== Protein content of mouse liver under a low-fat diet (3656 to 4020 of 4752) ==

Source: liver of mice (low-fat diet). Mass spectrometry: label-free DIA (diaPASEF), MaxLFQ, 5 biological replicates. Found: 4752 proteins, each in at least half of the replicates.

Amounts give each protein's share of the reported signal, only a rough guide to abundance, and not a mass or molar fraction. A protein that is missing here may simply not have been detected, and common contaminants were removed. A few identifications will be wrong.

gene	protein name	amount (ppm)	detected in
Nr3c1	Glucocorticoid receptor	13	5/5
Mrps24	Small ribosomal subunit protein uS3m	13	5/5
Dnajc7	DnaJ homolog subfamily C member 7	13	5/5
Vti1b		13	5/5
Tbc1d10a	TBC1 domain family, member 10a	13	5/5
Nup188	Nucleoporin NUP188	13	5/5
Itga3	Integrin alpha-3	13	5/5
Pml	Protein PML	13	5/5
Bcas2	Pre-mRNA-splicing factor SPF27	13	5/5
Mrpl3	Large ribosomal subunit protein uL3m	13	5/5
Klkb1	Plasma kallikrein	13	5/5
Sumf1	Formylglycine-generating enzyme	13	4/5
Isca1	Iron-sulfur cluster assembly 1 homolog, mitochondrial	13	5/5
Raf1	RAF proto-oncogene serine/threonine-protein kinase	13	5/5
Cr1l	Complement component receptor 1-like protein	13	5/5
Tubgcp2	Gamma-tubulin complex component 2	13	5/5
Adgrg3	Adhesion G protein-coupled receptor G3	13	5/5
Rad50	DNA repair protein RAD50	13	5/5
Stag2	Cohesin subunit SA-2	13	5/5
C6	Complement component C6	13	5/5
Etnk1	Ethanolamine kinase 1	13	5/5
Vps13a	Intermembrane lipid transfer protein VPS13A	13	5/5
Elp1	Elongator complex protein 1	13	5/5
Steap3	Metalloreductase STEAP3	13	5/5
Sp100		13	5/5
Dhrs13	Dehydrogenase/reductase SDR family member 13	13	5/5
Rbbp5	Retinoblastoma-binding protein 5	13	5/5
Epb42	Protein 4.2	13	5/5
Clasp2	CLIP-associating protein 2	13	5/5
Appl1	DCC-interacting protein 13-alpha	13	5/5
Ptpn1	Tyrosine-protein phosphatase non-receptor type 1	13	5/5
Ppwd1	Peptidylprolyl isomerase domain and WD repeat-containing protein 1	13	5/5
Pfdn2	Prefoldin subunit 2	13	5/5
Edem3	alpha-1,2-Mannosidase	13	5/5
Snx17	Sorting nexin-17	13	5/5
Klc1	Kinesin light chain 1	13	5/5
Appl2	DCC-interacting protein 13-beta	13	5/5
Surf6	Surfeit locus protein 6	13	5/5
Pofut1	GDP-fucose protein O-fucosyltransferase 1	13	5/5
Nhsl3	NHS-like protein 3	13	5/5
Mars2	Methionine--tRNA ligase, mitochondrial	13	5/5
Alg10b	Dol-P-Glc:Glc(2)Man(9)GlcNAc(2)-PP-Dol alpha-1,2-glucosyltransferase	13	5/5
Tnc	Tenascin	13	4/5
Tbcc	Tubulin-specific chaperone C	13	5/5
Wdr36		13	5/5
Nup58	Nucleoporin p58/p45	13	5/5
Pip4k2b	Phosphatidylinositol 5-phosphate 4-kinase type-2 beta	13	5/5
Ubac1	Ubiquitin-associated domain-containing protein 1	13	5/5
Gucy1b1	Guanylate cyclase soluble subunit beta-1	13	5/5
Lsm12	Protein LSM12	13	5/5
Toe1	Target of EGR1 protein 1	13	5/5
Sbno1	Protein strawberry notch homolog 1	13	5/5
Cwc15	Spliceosome-associated protein CWC15 homolog	13	5/5
Chmp2b	Charged multivesicular body protein 2b	13	5/5
Slc27a4	Long-chain fatty acid transport protein 4	13	5/5
Snx18		13	5/5
Inppl1	Phosphatidylinositol 3,4,5-trisphosphate 5-phosphatase 2	13	5/5
Commd6	COMM domain-containing protein 6	13	5/5
Mbd2	Methyl-CpG-binding domain protein 2	13	5/5
Yap1	Transcriptional coactivator YAP1	13	5/5
Cdkn2aip	CDKN2A-interacting protein	13	5/5
Gtpbp4	GTP-binding protein 4	13	5/5
Mrps6	Small ribosomal subunit protein bS6m	13	5/5
Mark3	MAP/microtubule affinity-regulating kinase 3	13	5/5
Itfg1	T-cell immunomodulatory protein	13	5/5
Htt	Huntingtin	13	5/5
Clec4g	C-type lectin domain family 4 member G	13	5/5
Uevld	Ubiquitin-conjugating enzyme E2 variant 3	13	5/5
Pars2	Probable proline--tRNA ligase, mitochondrial	13	5/5
Tbc1d24	TBC1 domain family member 24	13	4/5
Ppfibp1	Liprin-beta-1	13	5/5
Eml4		13	5/5
Dsc2	Desmocollin-2	12	5/5
Rabgap1	Rab GTPase-activating protein 1	12	5/5
Znf638	Zinc finger protein 638	12	5/5
Pls1	Plastin-1	12	5/5
Bola3	BolA-like protein 3	12	5/5
Prpf6	Pre-mRNA-processing factor 6	12	5/5
Lrrfip2	Leucine-rich repeat flightless-interacting protein 2	12	5/5
Cyp2a4	Cytochrome P450 2A4	12	5/5
Ptbp2	Polypyrimidine tract-binding protein 2	12	5/5
Zzef1	Zinc finger ZZ-type and EF-hand domain-containing protein 1	12	5/5
Cadm1	Cell adhesion molecule 1	12	5/5
Il6st	Interleukin-6 receptor subunit beta	12	5/5
Prpf38b	Pre-mRNA-splicing factor 38B	12	5/5
Lrg1		12	5/5
Rela	Transcription factor p65	12	5/5
Vta1	Vacuolar protein sorting-associated protein VTA1 homolog	12	5/5
Ube2g2	Ubiquitin-conjugating enzyme E2 G2	12	5/5
Paqr7	Membrane progestin receptor alpha	12	5/5
Clip1	CAP-Gly domain-containing linker protein 1	12	5/5
Shroom2	Protein Shroom2	12	5/5
Parp14	Protein mono-ADP-ribosyltransferase PARP14	12	5/5
Gm49804	Small ribosomal subunit protein eS10	12	5/5
Kti12	Protein KTI12 homolog	12	5/5
Pank4	4'-phosphopantetheine phosphatase	12	5/5
Tut7	Terminal uridylyltransferase 7	12	5/5
Ptpn12	Tyrosine-protein phosphatase non-receptor type 12	12	5/5
Btaf1	B-TFIID TATA-box binding protein associated factor 1	12	5/5
Fbxo3	F-box only protein 3	12	5/5
Safb	Scaffold attachment factor B1	12	5/5
Mrps18c	Small ribosomal subunit protein bS18m	12	5/5
Ppp6c	Serine/threonine-protein phosphatase 6 catalytic subunit	12	5/5
Agfg1	Arf-GAP domain and FG repeat-containing protein 1	12	5/5
Snrpb	Small nuclear ribonucleoprotein-associated protein B	12	5/5
Larp4b	La ribonucleoprotein 4B	12	5/5
Slc38a4	Sodium-coupled neutral amino acid transporter 4	12	5/5
Hcls1	Hematopoietic lineage cell-specific protein	12	5/5
Fam83h	Protein FAM83H	12	5/5
Arap1	Arf-GAP with Rho-GAP domain, ANK repeat and PH domain-containing protein 1	12	5/5
Exosc6	Exosome complex component MTR3	12	5/5
Hnf4a	Hepatocyte nuclear factor 4-alpha	12	5/5
Larp7	La-related protein 7	12	5/5
Gnl1	Guanine nucleotide-binding protein-like 1	12	5/5
Rogdi	Protein rogdi homolog	12	5/5
Magi1	Membrane-associated guanylate kinase, WW and PDZ domain-containing protein 1	12	5/5
Cbfb	Core-binding factor subunit beta	12	5/5
Ddah2	Putative hydrolase DDAH2	12	5/5
Pld4	5'-3' exonuclease PLD4	12	5/5
Strip1	Striatin-interacting protein 1	12	5/5
Diaph2	Protein diaphanous homolog 2	12	5/5
Cyp20a1	Cytochrome P450 20A1	12	5/5
Cdc42ep4	Cdc42 effector protein 4	12	5/5
Stub1	E3 ubiquitin-protein ligase CHIP	12	5/5
Xpo5	Exportin-5	12	5/5
Rps6kb1	Ribosomal protein S6 kinase beta-1	12	5/5
Fyco1	FYVE and coiled-coil domain-containing protein 1	12	5/5
Mcur1	Mitochondrial calcium uniporter regulator 1	12	5/5
Gtf2f2	General transcription factor IIF subunit 2	12	5/5
Thyn1	Thymocyte nuclear protein 1	12	5/5
Crp	C-reactive protein	12	5/5
Poldip3	Polymerase delta-interacting protein 3	12	5/5
Prrc2a	Protein PRRC2A	12	5/5
Tnpo2	Transportin-2	12	5/5
Nmnat3	Nicotinamide/nicotinic acid mononucleotide adenylyltransferase 3	12	5/5
Reps1	RalBP1-associated Eps domain-containing protein 1	12	5/5
Asgr2	Asialoglycoprotein receptor 2	12	5/5
Sdc4	Syndecan-4	12	5/5
Psmf1	Proteasome inhibitor PI31 subunit	12	5/5
Ube2l6	Ubiquitin/ISG15-conjugating enzyme E2 L6	12	5/5
Chkb	Choline/ethanolamine kinase	12	5/5
Golga4	Golgin subfamily A member 4	12	5/5
Pank2	Pantothenate kinase 2, mitochondrial	12	5/5
Mtco1	Cytochrome c oxidase subunit 1	12	5/5
Dnajc25	DnaJ homolog subfamily C member 25	12	5/5
Rnf121	E3 ubiquitin ligase Rnf121	12	5/5
Zfr	Zinc finger RNA-binding protein	12	5/5
Map7	Microtubule-associated protein 7	12	5/5
Ppp1r2	Protein phosphatase inhibitor 2	12	5/5
Rbm17	Splicing factor 45	12	5/5
Dennd1a	DENN domain-containing protein 1A	12	5/5
Pdcd10	Programmed cell death protein 10	12	5/5
Gabpa	GA-binding protein alpha chain	12	5/5
Ago2	Protein argonaute-2	12	5/5
Klhdc7a	Kelch domain-containing protein 7A	12	5/5
Shc1	SHC-transforming protein 1	12	5/5
Alg9	Alpha-1,2-mannosyltransferase ALG9	12	5/5
Smpd2	Sphingomyelin phosphodiesterase 2	12	5/5
Hgsnat	Heparan-alpha-glucosaminide N-acetyltransferase	12	5/5
Exosc8	Exosome complex component RRP43	12	5/5
Srsf9	Serine/arginine-rich splicing factor 9	12	5/5
Pes1	Pescadillo homolog	12	5/5
Ints4	Integrator complex subunit 4	12	5/5
Clec2d	C-type lectin domain family 2 member D	12	5/5
Fam151b	Protein FAM151B	12	5/5
Rnmt	mRNA cap guanine-N(7) methyltransferase	12	5/5
Esam	Endothelial cell-selective adhesion molecule	12	5/5
B3gat3	Galactosylgalactosylxylosylprotein 3-beta-glucuronosyltransferase 3	12	5/5
Ovca2	Esterase OVCA2	12	5/5
Nme7	Nucleoside diphosphate kinase homolog 7	12	5/5
Fkbp9	Peptidyl-prolyl cis-trans isomerase FKBP9	12	5/5
Pak3	Serine/threonine-protein kinase PAK 3	12	5/5
Trappc5	Trafficking protein particle complex subunit 5	12	5/5
Naalad2	N-acetylated-alpha-linked acidic dipeptidase 2	12	4/5
Heatr1	HEAT repeat-containing protein 1	12	5/5
Sdhaf4	Succinate dehydrogenase assembly factor 4, mitochondrial	12	5/5
Washc1	WASH complex subunit 1	12	5/5
Cetn2	Centrin-2	12	5/5
Rbm19	Probable RNA-binding protein 19	12	5/5
Exoc4	Exocyst complex component 4	12	5/5
Golga7	Golgin subfamily A member 7	12	5/5
Cd5l	CD5 antigen-like	12	5/5
Usp33	Ubiquitin carboxyl-terminal hydrolase 33	12	5/5
Slc12a7	Solute carrier family 12 member 7	12	5/5
Polr2b	DNA-directed RNA polymerase II subunit RPB2	12	5/5
Asah2	Neutral ceramidase	12	5/5
Golgb1	Golgin B1	12	5/5
Tcf25	Ribosome quality control complex subunit TCF25	12	5/5
Dab2	Disabled homolog 2	12	5/5
Mgat2	Alpha-1,6-mannosyl-glycoprotein 2-beta-N-acetylglucosaminyltransferase	11	5/5
Lmo7	LIM domain only 7	11	5/5
Hck	Tyrosine-protein kinase HCK	11	5/5
Cpeb4	Cytoplasmic polyadenylation element-binding protein 4	11	5/5
Rcn2	Reticulocalbin-2	11	5/5
Pdcd11	Protein RRP5 homolog	11	5/5
Mnat1	CDK-activating kinase assembly factor MAT1	11	5/5
Znf598	E3 ubiquitin-protein ligase ZNF598	11	5/5
Ntpcr	Cancer-related nucleoside-triphosphatase homolog	11	5/5
Glmp	Glycosylated lysosomal membrane protein	11	5/5
Ganc	Neutral alpha-glucosidase C	11	5/5
Exoc3l2	Exocyst complex component 3-like 2	11	5/5
Nadk	NAD kinase	11	5/5
Pds5b	Sister chromatid cohesion protein PDS5 homolog B	11	5/5
Wdr44	WD repeat-containing protein 44	11	5/5
Rab4b	Ras-related protein Rab-4B	11	5/5
Ikbkg	NF-kappa-B essential modulator	11	5/5
Rilp	Rab-interacting lysosomal protein	11	5/5
Arid1a	AT-rich interactive domain-containing protein 1A	11	5/5
Fas	Tumor necrosis factor receptor superfamily member 6	11	5/5
Prmt5	Protein arginine N-methyltransferase 5	11	5/5
Phldb2	Pleckstrin homology-like domain family B member 2	11	5/5
Cpsf1	Cleavage and polyadenylation specificity factor subunit 1	11	5/5
Chid1	Chitinase domain-containing protein 1	11	5/5
Bin2	Bridging integrator 2	11	5/5
Tgtp2/Tgtp1	T-cell-specific guanine nucleotide triphosphate-binding protein 2	11	3/5
Lgals3	Galectin-3	11	5/5
Svs5	Seminal vesicle secretory protein 5	11	3/5
Mrpl20	Large ribosomal subunit protein bL20m	11	5/5
Mtpap	Poly(A) RNA polymerase, mitochondrial	11	5/5
Zfpl1	Zinc finger protein-like 1	11	5/5
Rdh10	Retinol dehydrogenase 10	11	5/5
Strn	Striatin	11	5/5
Yif1a	Protein YIF1A	11	5/5
Fbxo21	F-box only protein 21	11	5/5
Srsf3	Serine/arginine-rich splicing factor 3	11	5/5
Abcg8	ATP-binding cassette sub-family G member 8	11	5/5
Gtf2b	Transcription initiation factor IIB	11	5/5
Ifit1	Antiviral innate immune response effector IFIT1	11	5/5
Cdk13	Cyclin-dependent kinase 13	11	5/5
Xrn1	5'-3' exoribonuclease 1	11	5/5
Ggct	Gamma-glutamylcyclotransferase	11	5/5
Pyurf	Protein preY, mitochondrial	11	5/5
Swap70	Switch-associated protein 70	11	5/5
Ifit3	Interferon-induced protein with tetratricopeptide repeats 3	11	5/5
Myorg	Myogenesis-regulating glycosidase	11	5/5
Mrps14	Small ribosomal subunit protein uS14m	11	5/5
Snx30	Sorting nexin-30	11	5/5
Msrb2	Methionine-R-sulfoxide reductase B2, mitochondrial	11	5/5
Agrn	Agrin	11	5/5
Oxr1	Oxidation resistance protein 1	11	5/5
Ptk2	Focal adhesion kinase 1	11	5/5
Tysnd1	Peroxisomal leader peptide-processing protease	11	5/5
Bnip3	BCL2/adenovirus E1B 19 kDa protein-interacting protein 3	11	5/5
Ubr5	E3 ubiquitin-protein ligase UBR5	11	5/5
Bmp2k	BMP-2-inducible protein kinase	11	5/5
Arhgap12	Rho GTPase-activating protein 12	11	5/5
Man2b2	Epididymis-specific alpha-mannosidase	11	5/5
Fcgrt	IgG receptor FcRn large subunit p51	11	5/5
Slc25a44	Solute carrier family 25 member 44	11	5/5
Tmed1	Transmembrane emp24 domain-containing protein 1	11	5/5
Ahnak2	AHNAK nucleoprotein 2	11	5/5
Rps6kb2	Ribosomal protein S6 kinase beta-2	11	5/5
Oga	Protein O-GlcNAcase	11	5/5
Cherp	Calcium homeostasis endoplasmic reticulum protein	11	5/5
Fyn	Tyrosine-protein kinase Fyn	11	5/5
Cnot2	CCR4-NOT transcription complex subunit 2	11	5/5
Macroh2a2	Core histone macro-H2A.2	11	5/5
B4galnt1	Beta-1,4 N-acetylgalactosaminyltransferase 1	11	5/5
Clec3b	Tetranectin	11	5/5
Ddx18	ATP-dependent RNA helicase DDX18	11	5/5
Cpn1	Carboxypeptidase N catalytic chain	11	5/5
Ablim1	Actin-binding LIM protein 1	11	5/5
Abhd16a	Phosphatidylserine lipase ABHD16A	11	5/5
Pofut2	GDP-fucose protein O-fucosyltransferase 2	11	5/5
Camk1	Calcium/calmodulin-dependent protein kinase type 1	11	5/5
Bcl2l1	BCL2-like 1	11	5/5
Rab3il1	Guanine nucleotide exchange factor for Rab-3A	11	4/5
Kptn	KICSTOR complex protein kaptin	11	5/5
Strn3		11	5/5
Tdrd3	Tudor domain-containing protein 3	11	5/5
Pex10	Peroxisome biogenesis factor 10	11	5/5
Cpb1		11	5/5
Csrp2	Cysteine and glycine-rich protein 2	11	5/5
Prkca		11	5/5
Cyb5r1	NADH-cytochrome b5 reductase 1	11	5/5
Abcd2	ATP-binding cassette sub-family D member 2	11	5/5
Rabgap1l	Rab GTPase-activating protein 1-like	11	5/5
Srpk1	SRSF protein kinase 1	11	4/5
Ctu1	Cytoplasmic tRNA 2-thiolation protein 1	11	5/5
Mtrf1l	Peptide chain release factor 1-like, mitochondrial	11	5/5
Sumo1	Small ubiquitin-related modifier 1	11	5/5
Celf2	CUGBP Elav-like family member 2	11	5/5
Gripap1	GRIP1-associated protein 1	11	5/5
Tmem260	Protein O-mannosyl-transferase TMEM260	11	5/5
Psmg1	Proteasome assembly chaperone 1	11	5/5
Nt5dc1	5'-nucleotidase domain-containing protein 1	11	5/5
Nup62	Nuclear pore glycoprotein p62	11	5/5
Slain2	SLAIN motif-containing protein 2	11	5/5
Serpinb6b		11	3/5
Postn	Periostin	10	5/5
Wdtc1	WD and tetratricopeptide repeats protein 1	10	5/5
Sun2	SUN domain-containing protein 2	10	5/5
Dpysl3	Dihydropyrimidinase-related protein 3	10	5/5
Tfb1m	Dimethyladenosine transferase 1, mitochondrial	10	5/5
Dock5	Dedicator of cytokinesis protein 5	10	5/5
Prpf4	U4/U6 small nuclear ribonucleoprotein Prp4	10	5/5
Cebpb	CCAAT/enhancer-binding protein beta	10	5/5
Ttc7a	Tetratricopeptide repeat protein 7A	10	5/5
Pkp4	Plakophilin-4	10	5/5
Pik3c2a	Phosphatidylinositol 4-phosphate 3-kinase C2 domain-containing subunit alpha	10	5/5
Glmn	Glomulin	10	5/5
Tram1	Translocating chain-associated membrane protein 1	10	5/5
C2cd2l	Phospholipid transfer protein C2CD2L	10	5/5
Engase	Cytosolic endo-beta-N-acetylglucosaminidase	10	5/5
Ddx28	Probable ATP-dependent RNA helicase DDX28	10	5/5
Hspb8	Heat shock protein beta-8	10	5/5
Carm1	Histone-arginine methyltransferase CARM1	10	5/5
Atp7b	Copper-transporting ATPase 2	10	5/5
Unc119b	Protein unc-119 homolog B	10	5/5
Srgap2	SLIT-ROBO Rho GTPase-activating protein 2	10	5/5
Cnot10	CCR4-NOT transcription complex subunit 10	10	5/5
Uros	Uroporphyrinogen-III synthase	10	5/5
Cd163	Scavenger receptor cysteine-rich type 1 protein M130	10	5/5
Akap8	A-kinase anchor protein 8	10	5/5
Csnk1d	Casein kinase I isoform delta	10	5/5
Wdr91	WD repeat-containing protein 91	10	5/5
Med4	Mediator of RNA polymerase II transcription subunit 4	10	5/5
Apom	Apolipoprotein M	10	5/5
Lipt1	Lipoyl amidotransferase LIPT1, mitochondrial	10	5/5
Babam1	BRISC and BRCA1-A complex member 1	10	5/5
Zc3hc1	Zinc finger C3HC-type protein 1	10	5/5
Pde4dip	Myomegalin	10	5/5
Stk3	Serine/threonine-protein kinase 3	10	5/5
Gm56451	Predicted gene, 56451	10	5/5
Clasp1	CLIP-associating protein 1	10	5/5
Prrc2c	Protein PRRC2C	10	5/5
Mrto4	mRNA turnover protein 4 homolog	10	5/5
Polr2c	DNA-directed RNA polymerase II subunit RPB3	10	5/5
Utp18	U3 small nucleolar RNA-associated protein 18 homolog	10	5/5
Trmt10c	tRNA methyltransferase 10 homolog C	10	5/5
Armh3	Armadillo-like helical domain-containing protein 3	10	5/5
Agps	Alkylglycerone-phosphate synthase	10	3/5
Brcc3	Lys-63-specific deubiquitinase BRCC36	10	5/5
Eva1a	Protein eva-1 homolog A	10	5/5
Ccdc90b	Coiled-coil domain-containing protein 90B, mitochondrial	10	5/5
Tbc1d2b	TBC1 domain family member 2B	10	5/5
Tmem177	Transmembrane protein 177	10	5/5
Gatad2a	Transcriptional repressor p66 alpha	10	5/5
Itgav	Integrin alpha-V	10	5/5
Prorp	Mitochondrial ribonuclease P catalytic subunit	10	5/5
Plekha5	Pleckstrin homology domain containing, family A member 5	10	5/5
Pkn2	Serine/threonine-protein kinase N2	10	5/5
Hspb1	Heat shock protein beta-1	10	5/5
Rsmc	Uncharacterized protein C11orf98 homolog	10	5/5
Trip11	Thyroid hormone receptor interactor 11	10	5/5
Ssu72	RNA polymerase II subunit A C-terminal domain phosphatase SSU72	10	5/5
Dmac2l	ATP synthase subunit s, mitochondrial	10	5/5
Crybg1	Crystallin beta-gamma domain containing 1	10	5/5
Pfdn6	Prefoldin subunit 6	10	5/5
Ralb	Ras-related protein Ral-B	10	5/5
Sptlc2	Serine palmitoyltransferase 2	10	5/5
Nrp1	Neuropilin-1	9.9	5/5
Tcof1	Treacle protein	9.9	5/5
Phactr4	Phosphatase and actin regulator 4	9.9	5/5
Mtmr1	Phosphatidylinositol-3-phosphate phosphatase MTMR1	9.9	5/5
Exosc5	Exosome complex component RRP46	9.9	5/5
Ints2	Integrator complex subunit 2	9.9	5/5
Tbc1d5	TBC1 domain family member 5	9.9	5/5
Fkbp11	Peptidyl-prolyl cis-trans isomerase FKBP11	9.9	5/5
Dock1	Dedicator of cytokinesis protein 1	9.9	5/5
Tbl1x	F-box-like/WD repeat-containing protein TBL1X	9.8	5/5
Wbp11	WW domain-binding protein 11	9.8	5/5
Hikeshi	Protein Hikeshi	9.8	5/5
Agap3	Arf-GAP with GTPase, ANK repeat and PH domain-containing protein 3	9.8	5/5
Niban2	Protein Niban 2	9.8	5/5